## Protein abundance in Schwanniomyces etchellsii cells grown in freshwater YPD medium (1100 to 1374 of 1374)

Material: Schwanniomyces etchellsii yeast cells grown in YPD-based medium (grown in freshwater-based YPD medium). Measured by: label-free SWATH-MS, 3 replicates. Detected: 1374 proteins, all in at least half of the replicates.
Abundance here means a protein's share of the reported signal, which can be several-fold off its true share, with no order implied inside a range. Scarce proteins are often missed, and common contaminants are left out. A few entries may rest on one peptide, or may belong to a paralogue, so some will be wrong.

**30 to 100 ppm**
A0A0L8RJ05; A0A202G6K2; Fructose-bisphosphate aldolase (B9J08_005239) from Candidozyma auris; 60S ribosomal export protein NMD3 (BON22_0211) from Cyberlindnera fabianii; Mitochondrial import inner membrane translocase subunit TIM44 (CANINC_001140) from Pichia inconspicua; AAA+ ATPase domain-containing protein (CLUG_00871) from Clavispora lusitaniae; phosphoadenylyl-sulfate reductase (thioredoxin) (DEHA2B15774g) from Debaryomyces hansenii; Ornithine aminotransferase (DEHA2F06006g) from Debaryomyces hansenii; NADPH--cytochrome P450 reductase (DEHA2G17578g) from Debaryomyces hansenii; Peroxisomal hydratase-dehydrogenase-epimerase (FOX2) from Clavispora lusitaniae; glutamate synthase (NADH) (GLT1) from Debaryomyces hansenii; Golgi phosphoprotein 3 (MPUL0A08690) from Metschnikowia aff.; Heat shock protein (MPUL0A10350) from Metschnikowia aff.; Uncharacterized protein (PGUG_00144) from Meyerozyma guilliermondii; Alpha-1,4 glucan phosphorylase (PGUG_00390) from Meyerozyma guilliermondii; 1,3-beta-glucanosyltransferase (PGUG_00517) from Meyerozyma guilliermondii; Sterol 24-C-methyltransferase (PGUG_00661) from Meyerozyma guilliermondii; 13 kDa ribonucleoprotein-associated protein (PGUG_00866) from Meyerozyma guilliermondii; Uncharacterized protein (PGUG_00953) from Meyerozyma guilliermondii; Inorganic pyrophosphatase (PGUG_01792) from Meyerozyma guilliermondii.
Orotidine 5'-phosphate decarboxylase (PGUG_01920) from Meyerozyma guilliermondii; Acetyl-CoA hydrolase (PGUG_02595) from Meyerozyma guilliermondii; Ribosomal RNA-processing protein 44 (PGUG_02741) from Meyerozyma guilliermondii; Large ribosomal subunit protein mL50 (PGUG_02755) from Meyerozyma guilliermondii; Importin N-terminal domain-containing protein (PGUG_03138) from Meyerozyma guilliermondii; 26S proteasome regulatory subunit RPN1 (PGUG_03214) from Meyerozyma guilliermondii; Clp R domain-containing protein (PGUG_03470) from Meyerozyma guilliermondii; Hsp70 nucleotide exchange factor FES1 (PGUG_03809) from Meyerozyma guilliermondii; Golgi SNAP receptor complex member 1 (PGUG_04063) from Meyerozyma guilliermondii; Ubiquitin-activating enzyme E1 1 (PGUG_04230) from Meyerozyma guilliermondii; Mitochondrial fission process protein 1 (PGUG_04263) from Meyerozyma guilliermondii; Protein DCG1 (PGUG_04651) from Meyerozyma guilliermondii; 60S ribosomal protein L13 (PGUG_04739) from Meyerozyma guilliermondii; Metal resistance protein YCF1 (PGUG_04879) from Meyerozyma guilliermondii; NmrA-like domain-containing protein (PGUG_04889) from Meyerozyma guilliermondii; Piso0_002113 protein (Piso0_002113) from Pichia sorbitophila; Elongation factor G, mitochondrial (Piso0_005637) from Pichia sorbitophila; pyridoxal 5'-phosphate synthase (glutamine hydrolyzing) (RHTO_04321) from Rhodotorula toruloides; S6F6S7; Histone deacetylase complex subunit (SIN3) from Komagataella phaffii.
glucan endo-1,3-beta-D-glucosidase (TOS1) from Candida parapsilosis.

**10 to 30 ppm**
A0A510PA01; 1,3-beta-glucan synthase (AGOS_ACL181C) from Eremothecium gossypii; Large ribosomal subunit protein uL2m (B9J08_004006) from Candidozyma auris; Branched-chain-amino-acid aminotransferase (BAT2) from Scheffersomyces stipitis; Cofilin (COF1) from Candida albicans; Sulfite reductase [NADPH] subunit beta (D6C78_01757) from Aureobasidium pullulans; DEHA2A11220p (DEHA2A11220g) from Debaryomyces hansenii; DEHA2B14938p (DEHA2B14938g) from Debaryomyces hansenii; DNA repair protein RAD51 homolog (DEHA2C16698g) from Debaryomyces hansenii; ATP synthase subunit 4 (DEHA2F07942g) from Debaryomyces hansenii; phosphopyruvate hydratase (ENO1) from Scheffersomyces stipitis; Small ribosomal subunit protein uS5 (G210_3116) from Candida maltosa; S-methyl-5'-thioadenosine phosphorylase (MEU1) from Candida tropicalis; NADH-ubiquinone oxidoreductase B18 subunit (Complex I-B18) (CI-B18) (NBM8) from Scheffersomyces stipitis; Phosphoenolpyruvate carboxykinase (ATP) (PCK1) from Candida dubliniensis; serine C-palmitoyltransferase (PGUG_00098) from Meyerozyma guilliermondii; Transaldolase (PGUG_00294) from Meyerozyma guilliermondii; Uncharacterized protein (PGUG_00363) from Meyerozyma guilliermondii; Uncharacterized protein (PGUG_00505) from Meyerozyma guilliermondii; NAD-dependent epimerase/dehydratase domain-containing protein (PGUG_00563) from Meyerozyma guilliermondii; Mitochondrial outer membrane protein porin (PGUG_00613) from Meyerozyma guilliermondii; PH domain-containing protein (PGUG_00696) from Meyerozyma guilliermondii; peptidylprolyl isomerase (PGUG_00793) from Meyerozyma guilliermondii; malate dehydrogenase (oxaloacetate-decarboxylating) (PGUG_00881) from Meyerozyma guilliermondii; Actin-related protein 2/3 complex subunit (PGUG_00936) from Meyerozyma guilliermondii; Golgi to ER traffic protein 4 (PGUG_00978) from Meyerozyma guilliermondii; Probable electron transfer flavoprotein subunit alpha (PGUG_01065) from Meyerozyma guilliermondii; Transcriptional repressor Tup1 N-terminal domain-containing protein (PGUG_01096) from Meyerozyma guilliermondii; peptidylprolyl isomerase (PGUG_01109) from Meyerozyma guilliermondii; Aminopeptidase (PGUG_01136) from Meyerozyma guilliermondii.
3-isopropylmalate dehydratase (PGUG_01147) from Meyerozyma guilliermondii; NAD(P)H-hydrate epimerase (PGUG_01150) from Meyerozyma guilliermondii; alcohol dehydrogenase (PGUG_01281) from Meyerozyma guilliermondii; Triosephosphate isomerase (PGUG_01405) from Meyerozyma guilliermondii; acetyl-CoA C-acetyltransferase (PGUG_01489) from Meyerozyma guilliermondii; anthranilate synthase (PGUG_01677) from Meyerozyma guilliermondii; Septin-type G domain-containing protein (PGUG_01686) from Meyerozyma guilliermondii; 26S proteasome regulatory subunit RPN2 C-terminal domain-containing protein (PGUG_01718) from Meyerozyma guilliermondii; Small ribosomal subunit protein uS3 (PGUG_01877) from Meyerozyma guilliermondii; tRNA-binding domain-containing protein (PGUG_01895) from Meyerozyma guilliermondii; non-chaperonin molecular chaperone ATPase (PGUG_01956) from Meyerozyma guilliermondii; Isoleucine--tRNA ligase, cytoplasmic (PGUG_02057) from Meyerozyma guilliermondii; Fatty acid synthase subunit alpha (PGUG_02105) from Meyerozyma guilliermondii; Hyaluronan/mRNA-binding protein domain-containing protein (PGUG_02110) from Meyerozyma guilliermondii; asparagine synthase (glutamine-hydrolyzing) (PGUG_02118) from Meyerozyma guilliermondii; Mannosyl-oligosaccharide glucosidase (PGUG_02201) from Meyerozyma guilliermondii; Uncharacterized protein (PGUG_02239) from Meyerozyma guilliermondii; Phosphoribosylaminoimidazole-succinocarboxamide synthase (PGUG_02305) from Meyerozyma guilliermondii; Mitochondrial import inner membrane translocase subunit TIM50 (PGUG_02315) from Meyerozyma guilliermondii; BAR domain-containing protein (PGUG_02329) from Meyerozyma guilliermondii; Oligomycin resistance ATP-dependent permease YOR1 (PGUG_02559) from Meyerozyma guilliermondii; Serine hydroxymethyltransferase (PGUG_02603) from Meyerozyma guilliermondii; Protein kinase domain-containing protein (PGUG_02626) from Meyerozyma guilliermondii; 60S ribosomal protein L30 (PGUG_02798) from Meyerozyma guilliermondii; Actin-related protein 2/3 complex subunit 3 (PGUG_02925) from Meyerozyma guilliermondii; PhoD-like phosphatase domain-containing protein (PGUG_03021) from Meyerozyma guilliermondii; Pyridoxal phosphate homeostasis protein (PGUG_03100) from Meyerozyma guilliermondii; E3 ubiquitin ligase complex SCF subunit (PGUG_03114) from Meyerozyma guilliermondii; Thioredoxin domain-containing protein (PGUG_03196) from Meyerozyma guilliermondii; Succinate dehydrogenase [ubiquinone] iron-sulfur subunit, mitochondrial (PGUG_03289) from Meyerozyma guilliermondii.
S-adenosylmethionine synthase (PGUG_03301) from Meyerozyma guilliermondii; CCHC-type domain-containing protein (PGUG_03386) from Meyerozyma guilliermondii; Cytochrome b-c1 complex subunit 7 (PGUG_03438) from Meyerozyma guilliermondii; Serine/threonine-protein phosphatase (PGUG_03483) from Meyerozyma guilliermondii; Phosphoglycerate kinase (PGUG_03808) from Meyerozyma guilliermondii; GST C-terminal domain-containing protein (PGUG_03861) from Meyerozyma guilliermondii; Thioredoxin domain-containing protein (PGUG_03867) from Meyerozyma guilliermondii; Protein SDA1 (PGUG_04088) from Meyerozyma guilliermondii; GTP-binding protein YPT31/YPT8 (PGUG_04122) from Meyerozyma guilliermondii; Pyruvate dehydrogenase E1 component subunit alpha (PGUG_04335) from Meyerozyma guilliermondii; T-complex protein 1 subunit zeta (PGUG_04349) from Meyerozyma guilliermondii; 40S ribosomal protein S22 (PGUG_04448) from Meyerozyma guilliermondii; Thioredoxin domain-containing protein (PGUG_04578) from Meyerozyma guilliermondii; Pyruvate decarboxylase (PGUG_04681) from Meyerozyma guilliermondii; AMP-activated protein kinase glycogen-binding domain-containing protein (PGUG_04988) from Meyerozyma guilliermondii; PABS domain-containing protein (PGUG_05047) from Meyerozyma guilliermondii; F-actin-capping protein subunit alpha (PGUG_05074) from Meyerozyma guilliermondii; Dolichyl-phosphate-mannose--protein mannosyltransferase (PGUG_05096) from Meyerozyma guilliermondii; Uncharacterized protein (PGUG_05111) from Meyerozyma guilliermondii; GTP-binding protein YPT7 (PGUG_05137) from Meyerozyma guilliermondii; NAD-dependent epimerase/dehydratase domain-containing protein (PGUG_05159) from Meyerozyma guilliermondii; Major facilitator superfamily (MFS) profile domain-containing protein (PGUG_05196) from Meyerozyma guilliermondii; Cytochrome b-c1 complex subunit 2, mitochondrial (PGUG_05422) from Meyerozyma guilliermondii; Uncharacterized protein (PGUG_05856) from Meyerozyma guilliermondii; E2 ubiquitin-conjugating enzyme (PICST_80064) from Scheffersomyces stipitis; Piso0_001324 protein (Piso0_001324) from Pichia sorbitophila; 40S ribosomal protein S30 (Piso0_004914) from Pichia sorbitophila; Translation elongation factor (Q6JED5) from Debaryomyces hansenii.

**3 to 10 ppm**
Rad21/Rec8-like protein N-terminal domain-containing protein (G7K_2003-t1) from Saitoella complicata; S-methyl-5'-thioadenosine phosphorylase (MEU1); Anaphase-promoting complex subunit 4 WD40 domain-containing protein (PGUG_00032); Uncharacterized protein (PGUG_00163); AB hydrolase-1 domain-containing protein (PGUG_00274); Mitochondrial thiamine pyrophosphate carrier 1 (PGUG_00875); ATP synthase subunit alpha (PGUG_01133); Proline dehydrogenase (PGUG_01270); Homocysteine/cysteine synthase (PGUG_01379); Single-stranded DNA-binding protein (PGUG_01574); 40S ribosomal protein S7 (PGUG_02028); 5-methyltetrahydropteroyltriglutamate--homocysteine S-methyltransferase (PGUG_02101); glutamate-5-semialdehyde dehydrogenase (PGUG_02249); 40S ribosomal protein S12 (PGUG_02251); Threonine dehydratase (PGUG_02270); Peroxidase (PGUG_02657).
3-deoxy-7-phosphoheptulonate synthase (PGUG_02716); NADH-ubiquinone oxidoreductase 78 kDa subunit, mitochondrial (PGUG_02889); Superoxide dismutase (PGUG_02952); Phosphatidylinositol-specific phospholipase C X domain-containing protein (PGUG_02986); Large ribosomal subunit protein mL46 (PGUG_03383); CCT-theta (PGUG_03627); N-acetyltransferase domain-containing protein (PGUG_03819); Uncharacterized protein (PGUG_03979); 3-hydroxyisobutyryl-CoA hydrolase (PGUG_04316); NADPH--cytochrome P450 reductase (PGUG_04567); Vacuolar protein sorting-associated protein 27 (PGUG_04701); Alpha-aminoadipate reductase (PGUG_04759); Heat shock protein 70 2 (PGUG_04814); Acyl-CoA desaturase (PGUG_04871); GOLD domain-containing protein (PGUG_04909); UBC core domain-containing protein (PGUG_05009).
ATP synthase F(0) complex subunit e, mitochondrial (PGUG_05054); Nucleoporin Nup120/160 beta-propeller domain-containing protein (PGUG_05249); Aminotransferase class I/classII large domain-containing protein (PGUG_05294); 37S ribosomal protein S28, mitochondrial (PGUG_05297); 40S ribosomal protein S5 (PGUG_05417); Enoyl reductase (ER) domain-containing protein (PGUG_05726); Small ribosomal subunit protein mS29 (PGUG_05770); nitric oxide dioxygenase (PGUG_05799); DNA-directed RNA polymerase subunit (Piso0_005751) from Pichia sorbitophila.

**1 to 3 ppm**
Actin (act1); Alanine--tRNA ligase (ALA1); M5EA41; HTH cro/C1-type domain-containing protein (PGUG_00051); Superoxide dismutase (PGUG_00172); Chorismate mutase (PGUG_00476); Uncharacterized protein (PGUG_00805); Eukaryotic translation initiation factor 2A (PGUG_01169); Phosphoglycerate mutase (PGUG_01289); Uncharacterized protein (PGUG_01403); Histidine biosynthesis trifunctional protein (PGUG_01505); Inorganic phosphate transporter PHO88 (PGUG_01592); Uncharacterized protein (PGUG_01634); 2-oxoglutarate reductase (PGUG_01716); GTP-binding protein RHO1 (PGUG_01737); 2-isopropylmalate synthase (PGUG_01797); Mitochondrial thiamine pyrophosphate carrier 1 (PGUG_02140); allantoicase (PGUG_02193); 60S ribosomal protein L8 (PGUG_02212); GTP-binding nuclear protein (PGUG_02279); Isopentenyl-diphosphate Delta-isomerase (PGUG_02383); Ribosome maturation protein SDO1 (PGUG_02396); Protein PAR32 (PGUG_02668); Inositol-3-phosphate synthase (PGUG_02894); Vacuolar protein sorting-associated protein 17 (PGUG_02954); RRM domain-containing protein (PGUG_03067); Lanosterol 14-alpha demethylase (PGUG_03415); Chorismate synthase (PGUG_03480); Proteasome subunit beta (PGUG_03596).
Cytochrome c oxidase polypeptide IV, mitochondrial (PGUG_03701); Pyruvate dehydrogenase E1 component subunit beta (PGUG_03763); Acetylornithine aminotransferase, mitochondrial (PGUG_03768); Heat shock protein SSC1, mitochondrial (PGUG_04143); 40S ribosomal protein S19-B (PGUG_04207); Protein BMH2 (PGUG_04326); 40S ribosomal protein S15 (PGUG_04367); phosphopyruvate hydratase (PGUG_04391); Importin subunit alpha (PGUG_04628); peptide-methionine (S)-S-oxide reductase (PGUG_05203); Arf-GAP domain-containing protein (PGUG_05325); Cytochrome b5 heme-binding domain-containing protein (PGUG_05599); Thioredoxin domain-containing protein (PGUG_05748); Putative ribosomal protein RPL18 (RPL18); Small ribosomal subunit protein uS10 (RPS20) from Scheffersomyces stipitis.

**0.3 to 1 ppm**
A0A421J4Q5; A0A510P0E5; Coatomer subunit gamma (PGUG_00237); Protein kinase domain-containing protein (PGUG_00449); TRAM domain-containing protein (PGUG_00555); 5-aminolevulinate synthase (PGUG_00819); Coatomer subunit delta (PGUG_00981); Uncharacterized protein (PGUG_01132); Cytochrome b2, mitochondrial (PGUG_01189); Pyrroline-5-carboxylate reductase (PGUG_01382); Lysine--tRNA ligase (PGUG_01408); Farnesyl pyrophosphate synthase (PGUG_01467); Porphobilinogen deaminase (PGUG_01497); Vacuolar proton pump subunit B (PGUG_01621); AB hydrolase-1 domain-containing protein (PGUG_01645); Catalase (PGUG_01850); DNA-directed RNA polymerases I, II, and III subunit RPABC3 (PGUG_01872); 40S ribosomal protein S29-A (PGUG_01938); RRM domain-containing protein (PGUG_02213); Nuclear segregation protein BFR1 (PGUG_02384); 12 kDa heat shock protein (PGUG_02467); 40S ribosomal protein S25 (PGUG_02591); Aldehyde dehydrogenase domain-containing protein (PGUG_02735); Succinate--CoA ligase [ADP-forming] subunit alpha, mitochondrial (PGUG_02787); dolichyl-phosphate beta-glucosyltransferase (PGUG_02807); D-lactate dehydrogenase (cytochrome) (PGUG_02973); Multifunctional fusion protein (PGUG_03032); RNB domain-containing protein (PGUG_03040); ATP-grasp domain-containing protein (PGUG_03123).
Isopropylmalate dehydrogenase-like domain-containing protein (PGUG_03146); TMEM205-like domain-containing protein (PGUG_03194); RNase III domain-containing protein (PGUG_03225); N-terminal acetyltransferase A complex subunit NAT1 (PGUG_03392); Tyrosine--tRNA ligase (PGUG_03540); 60S ribosomal protein L16-A (PGUG_03619); Large ribosomal subunit protein eL14 domain-containing protein (PGUG_03638); Copper transport protein (PGUG_03813); 4-aminobutyrate aminotransferase (PGUG_03850); Ras-related protein RSR1 (PGUG_03860); Sphingolipid long chain base-responsive protein PIL1 (PGUG_03997); General negative regulator of transcription subunit 1 (PGUG_04019); Cysteine synthase 1 (PGUG_04175); Meiotic sister chromatid recombination protein 1 (PGUG_04244); NADH-ubiquinone oxidoreductase 49 kDa subunit, mitochondrial (PGUG_04269); Uncharacterized protein (PGUG_04321); Translation initiation factor RLI1 (PGUG_04324); PH domain-containing protein (PGUG_04560); D-lactate dehydratase (PGUG_04657); N-acetylglucosamine-induced protein 1 (PGUG_04808); Ribosomal protein L22 (PGUG_04854); Dihydrolipoamide dehydrogenase-binding protein of pyruvate dehydrogenase complex (PGUG_05089); Sugar phosphate phosphatase (PGUG_05247); Pyridoxamine 5'-phosphate oxidase N-terminal domain-containing protein (PGUG_05407); NADH-ubiquinone oxidoreductase (PGUG_05443); Heat shock protein 60, mitochondrial (PGUG_05565); Cytochrome P450 52A13 (PGUG_05855); Piso0_004804 protein (Piso0_004804) from Pichia sorbitophila; Ribosomal protein L26A (L33A) (YL33) (RPL26A) from Scheffersomyces stipitis.

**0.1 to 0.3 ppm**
UDP-N-acetylglucosamine diphosphorylase (PGUG_01074); Vacuolar protein sorting-associated protein 21 (PGUG_01959); Glycerol-3-phosphate dehydrogenase (PGUG_05479).